Title: Water/salt-soluble proteins in wheat flour from many cultivars grown at Hohenheim

Whole-grain flour was milled from about 150 European bread wheat (Triticum aestivum) cultivars registered between 1921 and 2013, all grown in one field season at Hohenheim in southern Germany. The flour was extracted with a mild bicarbonate–salt buffer that dissolves the albumins and globulins, leaving most of the gluten proteins (gliadins and glutenins) behind. The extracts were digested with trypsin and measured by label-free data-independent LC-MS, and the values here are combined across cultivars. This water/salt-soluble fraction holds several proteins relevant to human health, notably the amylase-trypsin inhibitors, which are implicated in baker's asthma and proposed as triggers of non-celiac wheat sensitivity.

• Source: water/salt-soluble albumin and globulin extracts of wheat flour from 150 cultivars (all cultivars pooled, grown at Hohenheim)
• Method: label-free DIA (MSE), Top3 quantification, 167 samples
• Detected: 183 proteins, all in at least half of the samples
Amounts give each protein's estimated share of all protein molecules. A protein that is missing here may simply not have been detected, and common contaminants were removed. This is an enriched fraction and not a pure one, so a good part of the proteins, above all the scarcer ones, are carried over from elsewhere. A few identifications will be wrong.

Gene or accession,Protein name,Abundance (%)
ATI,,13
Alpha-amylase/trypsin,inhibitor CM3,11
0.19,dimeric alpha-amylase inhibitor,5.8
Uncharacterized,,5
Monomeric,alpha-amylase inhibitor,4.8
wtai-CM2,alpha-amylase inhibitor CM2,4.7
Non-specific,lipid-transfer protein,4.6
Glo-3A,,4.4
Dimeric,alpha-amylase inhibitor,3.7
Major,allergen CM16,3.5
wtai-CM1,amylase inhibitor CM1,3.3
Beta-amylase,,3
Gsp-1D,softness protein,2.3
ltp7.1e,2 non specific lipid transfer protein,2
Gliadin/avenin-like,seed protein,1.6
PR-4,(Fragment),1.2
Class,II chitinase,1.1
ltp7.1c,2 non specific lipid transfer protein,1.1
CAMPLR22A2D_LOCUS3927,,1.1
trig7,N-glycosidase,1
Chymotrypsin,inhibitor WCI,1
BMY1,(Fragment),0.97
WSP1,,0.88
CAMPLR22A2D_LOCUS288,,0.81
Low-molecular-weight,glutenin subunit Glu-D3,0.8
Gsp1B,softness protein,0.68
AEX81_00005,,0.58
Gsp-1A,softness protein,0.53
Pur-B1,purothionin,0.44
m-2,,0.37
SER1,,0.37
Glyceraldehyde-3-phosphate,dehydrogenase,0.36
Thaumatin-like,,0.34
AVNLA,,0.33
EM,,0.27
GSP-1c,grain softness protein,0.26
Heat,shock protein 90,0.25
Globulin,,0.25
Avenin-like,protein A5,0.25
TRAES_3BF058900010CFD_c1,,0.23
PER1,peroxiredoxin PER1,0.23
Pinb-D1,b protein,0.22
Gamma-gliadin,,0.22
DHAR,reductase,0.21
ALPb-4A1,avenin-like protein,0.21
H2A-2,,0.21
CAMPLR22A2D_LOCUS3124,,0.2
Peroxiredoxin,,0.2
l-1,,0.19
19,kDa globulin,0.19
CAMPLR22A2D_LOCUS1074,dismutase,0.19
Elongation,factor 1-alpha,0.17
Superoxide,dismutase,0.17
rRNA,N-glycosidase,0.17
glo-3B,,0.17
CyP2,cis-trans isomerase,0.16
GAPC8,dehydrogenase,0.16
Histone,,0.16
xiI,inhibitor,0.15
FBA14,aldolase,0.15
Malate,dehydrogenase,0.14
Xylanase,inhibitor protein I,0.14
Phosphoglycerate,kinase,0.14
TRAES_3BF063200010CFD_c1,,0.14
PDF16,,0.14
bd27k,a Bd 27K,0.13
35D7.3,,0.13
glu,molecular weight glutenin subunit,0.13
CCoAMT,caffeoyl CoA O-methyltransferase,0.12
Aspartate,aminotransferase,0.12
LEA3,,0.11
tlxi,xylanase inhibitor,0.11
TRAES_3BF079100070CFD_c1,,0.11
PDI3,disulfide-isomerase,0.11
Nucleoside,diphosphate kinase,0.1
TRAES_3BF048500040CFD_c1,,0.1
PR61,,0.098
Bowman-Birk,type trypsin inhibitor,0.097
Em-D1,,0.095
14R2,,0.095
UTP--glucose-1-phosphate,uridylyltransferase,0.094
WSI18,,0.093
Defensin-like,protein 2,0.092
FBA16,aldolase,0.092
TRAES_3BF027700130CFD_c1,,0.09
Alpha-gliadin,,0.09
EC,protein I/II,0.089
Glutaredoxin,,0.088
WZY3-1,,0.086
Sucrose,synthase,0.083
Alcohol,"Contaminant, Alcohol dehydrogenase 1 (Alcohol dehydrogenase I) (YADH-1)",0.083
CAMPLR22A2D_LOCUS3646,,0.083
Trypsin/alpha-amylase,inhibitor CMX2,0.083
Peroxidase,,0.082
TRAES_3BF079400020CFD_c1,,0.081
Gbl1,,0.08
Endoglucanase,,0.077
Serpin-N3.7,,0.076
Alcohol,dehydrogenase ADH1A,0.074
Aldose,1-epimerase,0.074
Calmodulin,,0.074
FBA13,aldolase,0.072
LMW-GS,molecular weight glutenin subunit D3-4,0.071
ltp7.1b,2 non specific lipid transfer protein,0.07
Protein,disulfide-isomerase,0.068
ATP,synthase subunit beta,0.068
TRAES_3BF012600100CFD_c1,,0.067
CAMPLR22A2D_LOCUS1134,proteinase inhibitor,0.067
PDI,disulfide-isomerase,0.067
LEA5,,0.066
Peptidyl-prolyl,cis-trans isomerase,0.065
Lmw-gs,(Fragment),0.064
Xip-III,inhibitor XIP-III,0.062
HMW-GS,molecular weight glutenin subunit Dx5,0.062
CAMPLR22A2D_LOCUS1202,,0.06
rab,,0.06
WAP1,proteinase,0.059
Ubiquitin-fold,modifier 1,0.058
WZCI,,0.057
Pro7,,0.055
Adenosylhomocysteinase,,0.055
Glu-A3,molecular weight glutenin,0.054
wali5,,0.054
glo-3C,3C,0.054
TthV2,V Thionin,0.052
Agp1,adenylyltransferase,0.052
MnSOD,dismutase,0.051
Thioredoxin,H-type,0.049
Serpin-N3.2,,0.049
rps20,protein S20,0.049
Hsp90.1-A1,shock protein 90,0.048
Eukaryotic,initiation factor eIF4A,0.048
Cysteine,proteinase inhibitor,0.048
Gli-1,gliadin-D1,0.047
Enolase,,0.047
Pina-D1,,0.047
Endochitinase,,0.046
HSP17,,0.045
Ribosomal,protein P1,0.045
PGM,(Fragment),0.044
LTR,temperature-responsive RNA-binding protein,0.044
Clo1-B,,0.043
TaHSP70d,,0.043
Tahsp17.3,shock protein 17.3,0.041
CAMPLR22A2D_LOCUS3102,,0.039
TRAES_3BF066700090CFD_c1,,0.039
Carboxypeptidase,,0.039
LMW-i,glutenin subunit 37,0.038
Pectin,acetylesterase,0.038
xi-IIB,inhibitor,0.037
1Dy12.3,high molecular weight subunit protein,0.037
Cold,shock domain protein 2,0.037
Nascent,polypeptide-associated complex subunit beta,0.036
TRAES_3BF031600050CFD_c1,,0.036
Ketol-acid,reductoisomerase,0.035
60S,acidic ribosomal protein P0,0.035
ll933,,0.035
Wx-A1,"synthase, chloroplastic/amyloplastic",0.033
Serpin-Z1C,,0.032
Glu-B1,glutenin subunit Bx17,0.032
TRAES_3BF087800010CFD_c1,dehydrogenase,0.032
Glu-1By9,glutenin subunit 1By9,0.029
Hsp90.3-A1,shock protein 90,0.029
Chloroplast,Cu/Zn superoxide dismutase,0.029
AGA.7,"adenylyltransferase large subunit, chloroplastic/amyloplastic",0.028
Malic,enzyme,0.027
glu-3,,0.026
Serpin-Z2A,,0.026
SOD1.2,dismutase,0.024
FBA18,aldolase 18,0.024
TRAES_3BF066700080CFD_c1,,0.022
XYGluB3,,0.022
Salt-induced,YSK2 dehydrin 3,0.021
"Keratin,","Contaminant, Keratin, type II cytoskeletal 1 (Cytokeratin-1) (CK-1) (Keratin-1) (K1) (67 kDa cytokeratin) (Hair alpha protein)",0.02
CAMPLR22A2D_LOCUS2061,,0.019
Gli-2,gliadin 1,0.019
CAMPLR22A2D_LOCUS5867,,0.015
Gsp1,,0.015
Dehydrin,,0.015
Pinb-D1ab,,0.015
TRAES_3BF085800030CFD_c1,,0.013
LMW,glutenin subunit Glu-D3,0.0095
Wrab18,inducible protein,0.0059

The top of the list is dominated by the alpha-amylase/trypsin inhibitor family: the entry labelled ATI, CM3, CM2, CM1, CM16 and the monomeric (0.28-type) and dimeric (0.19-type) inhibitors together make up roughly half of the signal. Next come non-specific lipid-transfer proteins, beta-amylase and the puroindoline-related grain softness proteins, all typical of the soluble endosperm fraction. Gliadins and glutenins rank low, as the extraction was designed to leave most gluten behind. Values are shares of the total measured protein signal, not absolute amounts, and because they are combined across many cultivars, differences between varieties are not visible here.